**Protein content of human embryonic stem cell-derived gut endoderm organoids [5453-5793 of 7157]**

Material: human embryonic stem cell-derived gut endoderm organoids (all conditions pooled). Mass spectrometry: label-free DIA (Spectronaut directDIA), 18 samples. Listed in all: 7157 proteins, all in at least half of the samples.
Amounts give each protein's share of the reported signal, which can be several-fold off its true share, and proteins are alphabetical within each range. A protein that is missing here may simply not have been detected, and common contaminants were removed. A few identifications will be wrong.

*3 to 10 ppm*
- ABHD17B
- ABHD6
- ABR
- ADK
- AGAP3
- AKAP10
- ALKBH5
- ALS2
- ANKIB1
- AP1S2
- APBA3
- ARHGAP12
- ARHGAP4
- ARHGEF11
- ARHGEF17
- ARMCX1
- ASB6
- ATG13
- ATG3
- ATG5
- ATR
- ATRN
- AURKB
- BACH1
- BAG5
- BAP1
- BARD1
- BBS2
- BCAS3
- BDH1
- BIRC2
- BMP2
- BOD1
- BORCS6
- BORCS8
- BRMS1L
- BROX
- BRWD3
- BUB1
- BUB1B
- C14orf119
- C1GALT1
- CACTIN
- CANT1
- CAPN3
- CAPN5
- CAT
- CCDC137
- CCDC174
- CCNY
- CDAN1
- CDC25C
- CDIN1
- CDK16
- CDKN2AIP
- CDR2L
- CDYL
- CELSR1
- CEP78
- CERS6
- CHM
- CHN1
- CHPF2
- CIAO2A
- CIBAR1
- CKAP2L
- CLVS2
- CNNM2
- CNNM4
- CNST
- CNTNAP1
- COG5
- COQ6
- COQ8A
- CPE
- CPNE2
- CRADD
- CRBN
- CREB3L2
- CRELD2
- DAAM1
- DALRD3
- DCAF10
- DCBLD1
- DCP2
- DCX
- DDHD1
- DDX59
- DEF8
- DHRS7B
- DLG5
- DLK1
- DNAJB2
- DNAJC25
- DOCK8
- DPY19L3
- DUS1L
- DUS2
- DYNC2I1
- EFEMP2
- EFR3A
- EML2
- EMSY
- ENSG00000282936
- ENSG00000286165
- EPN1
- ERCC3
- ERCC6
- ETHE1
- ETV6
- EXTL3
- FAM114A1
- FAM193B
- FAM83D
- FAM83G
- FASTK
- FBXL15
- FCHO2
- FCHSD2
- FHIP1B
- FLRT2
- FN3KRP
- FTSJ1
- GLMP
- GMEB2
- GPATCH1
- GPC2
- GPRC5C
- GTF2A1
- GTF2A2
- GTF2H1
- GTF2IRD1
- HACL1
- HEATR6
- HERC5
- HERPUD2
- HLA-DRB1
- HMG20B
- HMGCR
- HMGXB4
- HSPA1L
- IFT122
- IFT56
- IGFBPL1
- INTS2
- IP6K2
- IQSEC2
- ITLN2
- ITPKC
- KCNAB2
- KIAA0319L
- KIAA0513
- KLHL7
- KLHL9
- L1RE1
- L3MBTL3
- LARP4
- LHPP
- LMTK2
- LNPK
- LRRC20
- LRRFIP2
- LRRN1
- LRSAM1
- LZTS2
- MAML1
- MAP2
- MAPK10
- MARVELD2
- MB
- MBLAC2
- MELK
- MERTK
- METTL2B/METTL2A
- MEX3C
- MORC3
- MPDU1
- MPP7
- MYBL2
- NAA16
- NAB1
- NAT14
- NDUFAF3
- NFKB1
- NINL
- NIPSNAP2
- NKTR
- NR2C2AP
- NR6A1
- NRDE2
- NSD2
- NT5C3B
- OTX2
- PABIR1
- PALM2AKAP2
- PAN2
- PBX1
- PCTP
- PDE4DIP
- PDE5A
- PDP2
- PEAK1
- PEDS1
- PFKFB2
- PHACTR2
- PHF8
- PI4K2A
- PI4K2B
- PIK3CD
- PKN3
- PKP4
- PLEKHA1
- PLEKHA7
- PLEKHG4B
- PLXDC2
- PPP1R11
- PPP1R9A
- PRKAG1
- PROM1
- PTCD2
- PTGR2
- R3HCC1L
- RAB11FIP4
- RAB1B
- RAB32
- RAB3IL1
- RABGEF1
- RALBP1
- RAPGEF2
- RASSF7
- REL
- RERE
- REST
- RFX1
- RHBDF2
- RHPN1
- RIOK1
- RIPOR2
- RNF34
- RP9
- RPA3
- RPAP2
- RPP25
- RSRC2
- RTEL1
- SCAI
- SCFD2
- SELENOO
- SEPTIN5
- SEPTIN6
- SERPINF1
- SETD1B
- SFT2D2
- SGTB
- SHARPIN
- SHKBP1
- SHMT1
- SHPRH
- SIRT3
- SLC6A8
- SMDT1
- SMUG1
- SNX33
- SNX7
- SNX8
- SPAST
- SPATA33
- SPTY2D1
- SRR
- SSNA1
- STRIP1
- SUCLG2
- SUMO2
- SUPT7L
- SUPV3L1
- TAF1
- TAF1C
- TAPT1
- TCIRG1
- TEAD4
- TET1
- TGIF1
- THBS3
- TICRR
- TLK1
- TMEM94
- TONSL
- TPP1
- TRAPPC13
- TRIAP1
- TRIM13
- TRMU
- TRUB2
- TSC1
- TTC13
- TTC39C
- TTK
- TYW5
- UPRT
- URGCP
- USB1
- USE1
- USP25
- VCPIP1
- VHL
- VMAC
- VPS13A
- VPS13B
- VPS72
- VWA5B2
- WARS2
- WDR37
- WDR6
- WRNIP1
- WWP2
- XPO6
- XRN1
- ZBED5
- ZBTB21
- ZC3H8
- ZCCHC7
- ZFP82
- ZFYVE1
- ZFYVE9
- ZMIZ2
- ZMYND11
- ZNF185
- ZNF430
- ZNF432
- ZNF444
- ZNF451
- ZNF521
- ZNF552
- ZNF581
- ZNF616
- ZNF711
- ZNF737
- ZNF852
- ZSCAN10
- ZSCAN29
- ZWINT